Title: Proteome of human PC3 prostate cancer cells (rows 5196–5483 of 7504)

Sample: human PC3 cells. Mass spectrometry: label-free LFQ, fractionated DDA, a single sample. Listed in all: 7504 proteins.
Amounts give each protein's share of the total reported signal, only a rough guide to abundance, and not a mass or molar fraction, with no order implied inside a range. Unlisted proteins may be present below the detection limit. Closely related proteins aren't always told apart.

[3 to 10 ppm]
gene name	protein id
A8K0P2	A8K0P2
A8K7W3	A8K7W3
A8K8U3	A8K8U3
ABCB8	Q9NUT2
ABHD5	Q8WTS1
ACTR5	Q9H9F9
ACTR8	Q9H981
ADGRF1	Q5T601
AFF4	Q9UHB7
AKAP10	O43572
AP1S2	P56377
ARHGEF10	O15013
ARK2N	Q96B23
ARL2BP	Q9Y2Y0
ARL6	Q9H0F7
ARPC1A	Q92747
ARRB2	P32121
AS3MT	Q9HBK9
ATAT1	Q5SQI0
ATG101	Q9BSB4
ATN1	P54259
ATPAF2	Q8N5M1
ATRIP	Q8WXE1
B3GAT3	O94766
B3KVU7	B3KVU7
B4DM67	B4DM67
B4DQZ7	B4DQZ7
B4E2K2	B4E2K2
B4GAT1	O43505
BARGIN	Q6ZT62
BBX	Q8WY36
BNIP1	Q12981
C15orf40	Q8WUR7
C1GALT1	Q9NS00
C1orf122	Q6ZSJ8
C2orf76	Q3KRA6
C6orf47	O95873
CA5B	Q9Y2D0
CCDC127	Q96BQ5
CCDC90B	Q9GZT6
CCNA2	P20248
CCND1	P24385
CCNL1	Q9UK58
CDIN1	Q9Y2V0
CDK7	P50613
CEMIP2	Q9UHN6
CENPE	Q02224
CHEK2	O96017
CHMP1A	Q9HD42
CHST14	Q8NCH0
CKAP2L	Q8IYA6
CLDND1	Q9NY35
CLIC3	O95833
CLTCL1	P53675
CNOT4	A0A024R781
CNOT8	Q9UFF9
COQ3	Q9NZJ6
COQ7	Q99807
CPEB4	Q17RY0
CPTP	Q5TA50
CRACD	Q6ZU35
CRELD2	Q6UXH1
CRLF3	Q8IUI8
CTNNAL1	Q9UBT7
CTNNBIP1	Q9NSA3
CXXC1	Q9P0U4
DAB2	P98082
DCAF11	Q8TEB1
DCTD	P32321
DDX28	Q9NUL7
DIPK2A	Q8NDZ4
DMXL1	Q9Y485
DNAJB14	Q8TBM8
DPH2	Q9BQC3
DSC3	Q14574
DSCC1	Q9BVC3
DTNBP1	Q96EV8
EAPP	Q56P03
EFNB1	P98172
ELP4	Q96EB1
EMC6	Q9BV81
EMC9	Q9Y3B6
EMP3	P54852
ENPP1	P22413
ERBIN	Q96RT1
ESRP2	Q9H6T0
EXOG	Q9Y2C4
FAM111A	Q96PZ2
FAM120B	Q96EK7
FBXO11	Q86XK2
FBXO38	Q6PIJ6
FHL3	Q13643
FOXJ3	Q9UPW0
GAB1	Q13480
GBP2	P32456
GGA2	Q9UJY4
GLMN	Q92990
GNA12	Q03113
GOLGA7	Q7Z5G4
GTF2H4	Q92759
GTSE1	Q9NYZ3
H7C0C1	H7C0C1
HAUS4	Q9H6D7
HEXA	P06865
HMCES	Q96FZ2
HOOK1	Q9UJC3
HSPBAP1	Q96EW2
HUS1	O60921
IFI16	Q16666
IFRD1	O00458
IMPA2	O14732
INPP1	P49441
INPP4A	Q96PE3
INTS8	Q75QN2
ISG20	Q96AZ6
ISG20L2	Q9H9L3
IVNS1ABP	Q9Y6Y0
JPH1	Q9HDC5
KANK1	Q14678
KDM4B	O94953
KIF7	Q2M1P5
LAMA3	Q16787
LAMTOR2	Q9Y2Q5
LAPTM4A	Q15012
LMF1	Q96S06
LMTK2	Q8IWU2
LRATD1	Q96KN4
LRRC14	Q15048
MAOA	P21397
MAP9	Q49MG5
MAPK7	Q13164
MAPT	P10636
MBOAT2	Q6ZWT7
MCRIP2	Q9BUT9
MEA1	A0A2R8Y7W8
MEAF6	Q9HAF1
MED16	Q9Y2X0
MED21	Q13503
MEF2D	Q14814
METTL5	Q9NRN9
MGAT5	Q09328
MIER1	Q8N108
MOCS2	O96007
MPDU1	O75352
MRPL10	Q7Z7H8
MRPL18	Q9H0U6
MSMO1	Q15800
NAA38	Q9BRA0
NANP	Q8TBE9
NARF	Q9UHQ1
NBEAL2	Q6ZNJ1
NCOA2	Q15596
NDFIP1	Q9BT67
NDUFA11	Q86Y39
NEK4	P51957
NEMP1	O14524
NEPRO	Q6NW34
NEURL4	Q96JN8
NLRX1	Q86UT6
NME6	O75414
NR2F2	P24468
NRM	Q8IXM6
NSMCE3	Q96MG7
NUDT8	Q8WV74
NUP42	O15504
OTUB2	Q96DC9
P4HTM	Q9NXG6
PAGR1	Q9BTK6
PDF	Q9HBH1
Pe7Fe14	W0S1J7
PEX1	O43933
PIGG	Q5H8A4
PIK3CA	P42336
PLD2	O14939
PLGRKT	Q9HBL7
PLTP	P55058
POLR3B	Q9NW08
POLR3G	O15318
POP4	O95707
PPP2R2D	Q66LE6
PPP2R3A	Q06190
PPP3R1	P63098
PRKAA2	P54646
PRKRIP1	Q9H875
PTAR1	Q7Z6K3
PTGR3	Q8N4Q0
PTRH1	Q86Y79
Q5IBP5	Q5IBP5
RABGAP1L	Q5R372
RAD54B	Q9Y620
RAI1	Q7Z5J4
RALBP1	Q15311
RARS2	Q5T160
RASSF10	A6NK89
RBM45	Q8IUH3
RBM4B	Q9BQ04
RBP7	Q96R05
RBSN	Q9H1K0
RFK	Q969G6
RHPN2	Q8IUC4
RIN2	Q8WYP3
RNF34	Q969K3
RNGTT	O60942
RPUSD3	Q6P087
RSRC2	Q7L4I2
S100A3	P33764
SAC3D1	A6NKF1
SAP30	O75446
SCIN	Q9Y6U3
SCLY	Q96I15
SCML2	Q9UQR0
SEPTIN5	Q99719
SERINC3	Q13530
SIAE	Q9HAT2
SIGMAR1	Q99720
SKA1	Q96BD8
SLC12A6	Q9UHW9
SLC19A1	P41440
SLC25A44	Q96H78
SLC30A5	Q8TAD4
SLC38A10	Q9HBR0
SLC9A7	Q96T83
SMARCA2	P51531
SMARCAD1	Q9H4L7
SMIM20	Q8N5G0
SNF8	Q96H20
SNUPN	O95149
SP1	P08047
SPC24	K7EJH0
SPIN1	Q9Y657
SPINDOC	Q9BUA3
SPNS1	Q9H2V7
SPRED1	Q7Z699
SPRED2	Q7Z698
SPRYD7	Q5W111
SPTSSB	Q8NFR3
SQLE	Q14534
ST7	Q9NRC1
STAG1	Q8WVM7
STAP2	Q9UGK3
SYF2	O95926
TAF10	Q12962
TAOK2	Q9UL54
TBCEL	Q5QJ74
TCF20	Q9UGU0
TDP1	Q9NUW8
TEX30	Q5JUR7
TFAP2C	Q92754
TFAP4	Q01664
THTPA	Q9BU02
TIMM10B	Q9Y5J6
TLE1	Q04724
TMCC3	Q9ULS5
TMEM115	Q12893
TMEM126B	Q8IUX1
TMEM164	Q5U3C3
TOR4A	Q9NXH8
TPRKB	Q9Y3C4
TRAF6	Q9Y4K3
TRAPPC8	Q9Y2L5
TRIT1	Q9H3H1
TRPS1	Q9UHF7
TSPYL1	Q9H0U9
TTC28	Q96AY4
TTPAL	Q9BTX7
UBASH3B	Q8TF42
UBE2E1	P51965
UBE2L6	O14933
UBE3B	Q7Z3V4
UQCC6	Q69YU5
USF1	P22415
USP3	Q9Y6I4
USP40	Q9NVE5
UXT	Q9UBK9
VCPKMT	Q9H867
WAC	Q9BTA9
WASF1	Q92558
WDFY3	Q8IZQ1
WDTC1	Q8N5D0
YBEY	P58557
YIF1B	Q5BJH7
ZBTB8OS	Q8IWT0
ZFHX4	Q86UP3
ZFYVE16	Q7Z3T8
ZNF143	P52747
ZNF281	Q9Y2X9
ZNF511	Q8NB15
ZNF830	Q96NB3